## ETHE1 Persulfide dioxygenase ETHE1, mitochondrial in Homo sapiens (entries 1 to 243 of 972)

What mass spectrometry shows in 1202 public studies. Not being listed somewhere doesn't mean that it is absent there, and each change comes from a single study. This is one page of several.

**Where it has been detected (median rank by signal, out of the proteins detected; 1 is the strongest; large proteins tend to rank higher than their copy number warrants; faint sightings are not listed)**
* jejunal enteroids [no. 50 of 6700 (1 study)]
* jejunal mucosa [no. 53 of 6400 (1 study)]
* colon goblet cells [no. 88 of 6800 (1 study)]
* jejunal enterocytes [no. 88 of 6200 (1 study)]
* colorectal adenoma [no. 130 of 5200 (2 studies, 90 to 170)]
* intestinal organoid monolayers (Homo sapiens with microbial community) [no. 160 of 6300 (1 study)]
* organotypic epidermis [no. 180 of 6700 (1 study)]
* rectal cancer [no. 170 of 4000 (1 study)]
* skin organoid epidermis [no. 240 of 7100 (1 study)]
* colon mucosa [no. 200 of 3700 (4 studies, 160 to 360)]
* ascending colon [no. 160 of 2300 (1 study)]
* SW1463 cells [no. 320 of 8600 (1 study)]
* colon cancer cells [no. 280 of 6100 (1 study)]
* KM12C cells [no. 320 of 6800 (1 study)]
* proximal colon [no. 160 of 1600 (1 study)]
* IMR-90 cells [no. 370 of 7500 (1 study)]
* 2-cell embryo [no. 350 of 6100 (1 study)]
* ileal surface epithelium [no. 150 of 1100 (1 study)]
* bronchial epithelial cells (Homo sapiens with Severe acute respiratory syndrome coronavirus 2) [no. 340 of 5400 (1 study)]
* bronchial epithelial cells (Homo sapiens with Severe acute respiratory syndrome-related coronavirus) [no. 340 of 5400 (1 study)]
* liver metastasis [no. 400 of 7000 (1 study)]
* KM12SM cells [no. 400 of 6700 (1 study)]
* LS180 cells [no. 500 of 11000 (1 study)]
* distal colon [no. 200 of 1600 (1 study)]
* iPSC-derived macrophages [no. 340 of 4500 (4 studies, 120 to 560)]
* pancreatic ductal adenocarcinoma xenograft (Homo sapiens with Mus musculus) [no. 270 of 2800 (1 study)]
* terminal ileum [no. 200 of 1500 (1 study)]
* colon [no. 350 of 4300 (8 studies, middle half 220 to 500)]
* epidermal keratinocytes [no. 280 of 2900 (3 studies, 230 to 2300)]
* colorectal tumor [no. 340 of 4000 (5 studies, 240 to 470)]
* CD8+ CAR-T cells [no. 420 of 6400 (1 study)]
* transplanted colon organoids [no. 380 of 4700 (1 study)]
* blastocyst [no. 430 of 5800 (1 study)]
* microglia [no. 480 of 7200 (1 study)]
* RMG-1 cells [no. 290 of 2500 (1 study)]
* germinal vesicle oocytes [no. 470 of 6000 (1 study)]
* choroid plexus organoids [no. 480 of 6300 (1 study)]
* CD4+ CAR-T cells [no. 440 of 5100 (1 study)]
* prostate cancer organoids [no. 540 of 7100 (1 study)]
* enteroids [no. 520 of 6300 (1 study)]
* mobilized peripheral blood CD34+ cells [no. 640 of 8300 (1 study)]
* AGS cells [no. 520 of 5300 (3 studies, 280 to 720)]
* leukemic stem/progenitor cells [no. 640 of 7800 (1 study)]
* MD55A3 cells [no. 640 of 7700 (1 study)]
* peripheral blood AML blasts [no. 550 of 5500 (1 study)]
* iPSC-derived microglia [no. 520 of 4800 (4 studies, 280 to 1200)]
* NCI-H292 cells [no. 340 of 2000 (1 study)]
* LS174T cells [no. 520 of 4700 (2 studies, 430 to 610)]
* lung adenocarcinoma cells [no. 570 of 5600 (3 studies, 450 to 610)]
* keratinocytes [no. 480 of 4100 (6 studies, 280 to 1700)]
* meibomian gland carcinoma cells [no. 470 of 3800 (1 study)]
* liver endothelial cells [no. 700 of 8400 (1 study)]
* AML blasts [no. 590 of 5800 (2 studies, 480 to 690)]
* macrophages [no. 460 of 3600 (2 studies, 310 to 620)]
* dental pulp stem cells [no. 510 of 4400 (1 study)]
* endometrium [no. 490 of 4000 (1 study)]
* gingival fibroblasts (Homo sapiens with Human alphaherpesvirus 1) [no. 580 of 5200 (1 study)]
* CaOV3 cells [no. 580 of 5000 (1 study)]
* limbal epithelial stem cells [no. 530 of 4100 (1 study)]
* blood outgrowth endothelial cells [no. 760 of 8300 (1 study)]
* monocyte-derived mature dendritic cells (Homo sapiens with Human alphaherpesvirus 1) [no. 530 of 3900 (1 study)]
* KG-1a cells [no. 650 of 6000 (1 study)]
* duodenum [no. 310 of 1300 (2 studies, 220 to 400)]
* LX-2 cells [no. 730 of 7300 (2 studies, 730 to 740)]
* mature monocyte-derived dendritic cells [no. 530 of 3800 (1 study)]
* monocyte-derived mature dendritic cells (Homo sapiens with Human alphaherpesvirus 2) [no. 540 of 3900 (1 study)]
* iPSC-derived endothelial cells [no. 710 of 6700 (1 study)]
* monocyte-derived mature dendritic cells [no. 540 of 3900 (1 study)]
* tumor-associated macrophages [no. 600 of 4700 (2 studies, 350 to 850)]
* lung endothelial cells [no. 820 of 8500 (1 study)]
* SK-HEP-1 cells [no. 540 of 3600 (1 study)]
* H292 cells [no. 370 of 1700 (1 study)]
* CuFi-5 cells [no. 540 of 3700 (1 study)]
* primary hepatocytes [no. 630 of 4900 (3 studies, 570 to 700)]
* bronchoalveolar lavage fluid [no. 610 of 4600 (1 study)]
* SK-OV-3 cells [no. 570 of 3900 (5 studies, 200 to 720)]
* mature monocyte-derived dendritic cells (Homo sapiens with human herpesvirus 1) [no. 560 of 3800 (1 study)]
* NCI-H2030 cells [no. 690 of 5600 (2 studies, 420 to 960)]
* blood neutrophils [no. 570 of 3800 (9 studies, middle half 400 to 790)]
* occipital artery [no. 600 of 4200 (1 study)]
* SCaBER cells [no. 690 of 5400 (1 study)]
* thyroid gland [no. 590 of 4000 (3 studies, 320 to 1300)]
* mature monocyte-derived dendritic cells (Homo sapiens with human herpesvirus 2) [no. 580 of 3800 (1 study)]
* THP-1 cells (Homo sapiens with Mycobacterium marinum) [no. 520 of 3100 (1 study)]
* hTERT-BJ-5ta fibroblasts [no. 460 of 2300 (1 study)]
* IGROV1 cells [no. 690 of 5200 (1 study)]
* brain endothelial cells [no. 900 of 8500 (1 study)]
* peripheral blood leukemia cells [no. 740 of 5600 (3 studies, 490 to 960)]
* chronic lymphocytic leukemia cells [no. 610 of 3800 (3 studies, 530 to 990)]
* olfactory neuroepithelial cells [no. 540 of 2900 (1 study)]
* temporal artery [no. 640 of 4200 (1 study)]
* intestine [no. 490 of 2400 (2 studies, 83 to 890)]
* cardiac endothelial cells [no. 930 of 8400 (1 study)]
* induced regulatory T cells [no. 600 of 3500 (1 study)]
* monocyte-derived dendritic cells [no. 470 of 2100 (1 study)]
* bronchial epithelial cells [no. 620 of 3700 (3 studies, 370 to 770)]
* LS1034 cells [no. 910 of 7900 (1 study)]
* BJ-5ta cells [no. 830 of 6400 (1 study)]
* U-87 MG cells [no. 900 of 7400 (3 studies, 380 to 930)]
* BEAS-2B cells [no. 540 of 2600 (3 studies, 390 to 1200)]
* ovarian carcinoma [no. 700 of 4400 (1 study)]
* JHOC-5 cells [no. 880 of 6900 (2 studies, 840 to 920)]
* kidney endothelial cells [no. 980 of 8500 (1 study)]
* bone marrow stromal stem cells [no. 650 of 3700 (1 study)]
* small intestine epithelium [no. 320 of 890 (1 study)]
* cardiac microtissue [no. 620 of 3300 (1 study)]
* PL-21 cells [no. 820 of 5700 (1 study)]
* Caki-2 cells [no. 620 of 3300 (1 study)]
* OE19 cells [no. 630 of 3200 (1 study)]
* CD8+ T cell clones [no. 600 of 2800 (1 study)]
* hepatocytes [no. 670 of 3500 (7 studies, 600 to 1000)]
* ileum [no. 670 of 3500 (1 study)]
* A431 cells [no. 890 of 6200 (4 studies, 520 to 1200)]
* hepatic stellate cells [no. 910 of 6400 (1 study)]
* SCC-25 cells [no. 650 of 3300 (1 study)]
* LPS141 cells [no. 940 of 6600 (1 study)]
* monocyte-derived macrophages [no. 760 of 4300 (9 studies, middle half 400 to 830)]
* intermediate monocytes [no. 750 of 4100 (1 study)]
* monocytes (Homo sapiens with Zika virus) [no. 620 of 2800 (1 study)]
* MOLM-13 cells [no. 890 of 5800 (3 studies, 330 to 1200)]
* HSMM-C3 cells [no. 750 of 4100 (1 study)]
* peripheral blood leukocytes [no. 750 of 4100 (1 study)]
* MV4-11 cells [no. 960 of 6700 (5 studies, 870 to 1400)]
* astrocytes (Homo sapiens with Human immunodeficiency virus 1 with Severe acute respiratory syndrome coronavirus 2) [no. 880 of 5600 (1 study)]
* bone marrow [no. 730 of 3800 (2 studies, 680 to 790)]
* endothelial colony forming cells [no. 1100 of 8300 (1 study)]
* AsPC-1 cells [no. 750 of 4000 (3 studies, 330 to 780)]
* kidney tubules [no. 830 of 5000 (1 study)]
* glomeruli [no. 740 of 3800 (2 studies, 590 to 890)]
* RPE1 cells [no. 740 of 3800 (4 studies, 480 to 920)]
* aortic smooth muscle cells [no. 880 of 5300 (1 study)]
* colon organoids [no. 700 of 3300 (3 studies, 580 to 1300)]
* SW1990 cells [no. 1000 of 7000 (1 study)]
* THP-1 macrophages [no. 690 of 3200 (11 studies, middle half 450 to 1200)]
* KM12 cells [no. 900 of 5500 (2 studies, 870 to 930)]
* gastric cancer cell lines [no. 1100 of 7500 (1 study)]
* CD34+ hematopoietic stem/progenitor cells [no. 1000 of 7000 (1 study)]
* dermal fibroblasts [no. 910 of 5300 (10 studies, middle half 590 to 1100)]
* SW480 cells [no. 1000 of 6500 (9 studies, middle half 880 to 1600)]
* monocytes [no. 670 of 2900 (4 studies, 450 to 980)]
* N/TERT keratinocytes [no. 860 of 4700 (1 study)]
* liver [no. 860 of 4700 (20 studies, middle half 750 to 1200)]
* low-density neutrophils [no. 720 of 3200 (1 study)]
* HBEC3-KT cells [no. 860 of 4600 (1 study)]
* memory T cells [no. 940 of 5500 (1 study)]
* HFF-1 cells (Homo sapiens with Monkeypox virus) [no. 700 of 3000 (1 study)]
* BT12 cells [no. 620 of 2400 (1 study)]
* RPTEC/TERT1 cells [no. 740 of 3300 (2 studies, 660 to 820)]
* PSN1 cells [no. 1200 of 8900 (1 study)]
* pericytes (Homo sapiens with Severe acute respiratory syndrome coronavirus 2) [no. 1000 of 6500 (1 study)]
* peripheral blood mononuclear cells [no. 1000 of 5900 (5 studies, 600 to 3100)]
* MDA-MB-468 cells [no. 1000 of 6200 (4 studies, 730 to 3100)]
* hepatocyte spheroids [no. 740 of 3200 (3 studies, 650 to 970)]
* pancreatic tumor epithelium [no. 740 of 3200 (1 study)]
* DKFZ-BT66 cells [no. 1000 of 5700 (1 study)]
* CD4+ T cells [no. 960 of 5200 (4 studies, 620 to 1500)]
* pericytes (Homo sapiens with Human immunodeficiency virus 1 with Severe acute respiratory syndrome coronavirus 2) [no. 1100 of 6500 (1 study)]
* gingival epithelial cells [no. 450 of 1100 (1 study)]
* HFF-1 cells [no. 920 of 4700 (4 studies, 610 to 1300)]
* HFFF2 cells [no. 1100 of 6700 (1 study)]
* urinary bladder [no. 750 of 3100 (2 studies, 150 to 1400)]
* skin tumor [no. 1100 of 6500 (1 study)]
* iPSC-derived myoblasts [no. 1000 of 5700 (1 study)]
* bone marrow mesenchymal stromal cells [no. 950 of 4800 (2 studies, 450 to 1400)]
* SK-MEL-2 cells [no. 1100 of 6600 (1 study)]
* MCF10A cells [no. 920 of 4500 (10 studies, middle half 690 to 1500)]
* glioblastoma primary cells [no. 770 of 3200 (1 study)]
* ovarian tumor [no. 1200 of 7300 (3 studies, 1100 to 1300)]
* amniotic fluid cells [no. 720 of 2700 (1 study)]
* HepaRG cells [no. 650 of 2200 (3 studies, 630 to 700)]
* ME-1 cells [no. 1100 of 5800 (1 study)]
* CD3+ T cells [no. 770 of 3100 (1 study)]
* placental villi (Homo sapiens with Zika virus) [no. 790 of 3200 (1 study)]
* astrocytes (Homo sapiens with Severe acute respiratory syndrome coronavirus 2) [no. 1000 of 5600 (1 study)]
* LOUCY cells [no. 850 of 3600 (1 study)]
* thoracic aorta [no. 1200 of 6800 (1 study)]
* epidermis of skin equivalent [no. 850 of 3700 (1 study)]
* HBLAK cells [no. 690 of 2400 (1 study)]
* KURAMOCHI cells [no. 1000 of 5100 (1 study)]
* naive T cells [no. 1000 of 5400 (1 study)]
* esophageal epithelium [no. 700 of 2500 (1 study)]
* LM3 cells [no. 1000 of 5300 (1 study)]
* prostate cancer cells [no. 1200 of 7100 (3 studies, 670 to 2000)]
* tonsil [no. 850 of 3600 (2 studies, 750 to 940)]
* trigeminal ganglion [no. 680 of 2300 (1 study)]
* intestinal epithelial cell monolayers [no. 1100 of 5500 (1 study)]
* conventional CD4+ T cells [no. 780 of 3000 (1 study)]
* iPSC-derived astrocytes [no. 1200 of 6800 (4 studies, 520 to 1900)]
* Calu-3 cells (Homo sapiens with Severe acute respiratory syndrome coronavirus 2) [no. 1200 of 7400 (4 studies, 190 to 4000)]
* placenta barrier model [no. 1200 of 7000 (1 study)]
* glioblastoma cells [no. 1200 of 6800 (4 studies, 850 to 4000)]
* coronary artery endothelial cells [no. 900 of 3900 (4 studies, 610 to 1000)]
* induced hepatocytes [no. 1100 of 5900 (1 study)]
* KYSE-270 cells [no. 1300 of 8300 (1 study)]
* pancreatic tumor [no. 1000 of 5100 (4 studies, 530 to 1600)]
* dermis [no. 730 of 2500 (2 studies, 380 to 1100)]
* Calu-3 cells [no. 1300 of 7400 (2 studies, 860 to 1600)]
* oral squamous cell carcinoma [no. 980 of 4600 (1 study)]
* bone marrow leukemic blasts [no. 680 of 2200 (1 study)]
* OCI-AML5 cells [no. 1100 of 5900 (1 study)]
* H1944 cells [no. 760 of 2700 (1 study)]
* myospheres [no. 730 of 2500 (1 study)]
* neutrophils [no. 820 of 3100 (4 studies, 540 to 1200)]
* KMS-34 cells [no. 1000 of 4700 (1 study)]
* skin fibroblasts [no. 960 of 4100 (9 studies, middle half 780 to 1500)]
* cardiac fibroblasts [no. 850 of 3200 (2 studies, 780 to 920)]
* EA.hy926 cells [no. 1300 of 7900 (2 studies, 560 to 2100)]
* podocytes [no. 750 of 2400 (1 study)]
* patient-derived glioblastoma cells [no. 970 of 4100 (1 study)]
* HCA2 fibroblasts [no. 680 of 2000 (1 study)]
* activated CD4+ T cells [no. 900 of 3400 (1 study)]
* EOL-1 cells [no. 1200 of 5900 (1 study)]
* iPSC-derived midbrain dopaminergic neurons [no. 1300 of 6800 (2 studies, 1100 to 1500)]
* proximal tubular epithelial cells [no. 1200 of 6400 (1 study)]
* Kasumi-1 cells [no. 1000 of 4500 (3 studies, 490 to 1100)]
* head and neck squamous cell carcinoma tumor [no. 1500 of 9200 (1 study)]
* TEX cells [no. 1300 of 6800 (1 study)]
* HFF-1 cells (Homo sapiens with Human betaherpesvirus 5) [no. 1100 of 5100 (1 study)]
* A375R cells [no. 1200 of 5600 (1 study)]
* aortic endothelial cells [no. 1200 of 6100 (2 studies, 710 to 1700)]
* U937 cells [no. 1100 of 5400 (6 studies, 950 to 2500)]
* pericytes [no. 1300 of 6500 (1 study)]
* JSQ-3 cells [no. 890 of 3300 (1 study)]
* fibroblasts [no. 1300 of 6800 (5 studies, 860 to 2400)]
* liver sinusoidal endothelial cells [no. 1300 of 6800 (1 study)]
* saliva [no. 540 of 1200 (1 study)]
* ReN-derived astrocytes [no. 760 of 2300 (1 study)]
* PEER cells [no. 920 of 3400 (1 study)]
* CD4+CCR6+ T cells [no. 1100 of 5000 (1 study)]
* cholangiocytes [no. 1400 of 7500 (1 study)]
* lymphoma cell lines [no. 1500 of 9100 (1 study)]
* SK-BR-3 cells [no. 1200 of 5600 (3 studies, 690 to 2800)]
* HT-29 cells [no. 1400 of 7100 (6 studies, 480 to 2200)]
* NCI-H23 cells [no. 1200 of 5400 (2 studies, 1100 to 1300)]
* intracellular in epithelial cells (Pseudomonas aeruginosa with Homo sapiens) [no. 1100 of 4200 (1 study)]
* AML cells [no. 1300 of 5800 (4 studies, 660 to 2900)]
* SKOV3-IP1 cells [no. 1300 of 6300 (1 study)]
* BT40 cells [no. 1100 of 4600 (1 study)]
* esophagus [no. 980 of 3400 (5 studies, 410 to 1400)]
* HepG2 cells [no. 1300 of 5700 (20 studies, middle half 1000 to 1600)]
* regulatory T cells [no. 940 of 3100 (1 study)]
* A549 cells (Homo sapiens with Severe acute respiratory syndrome coronavirus 2) [no. 1100 of 4100 (4 studies, 660 to 2000)]
* sputum [no. 790 of 2200 (2 studies, 420 to 1200)]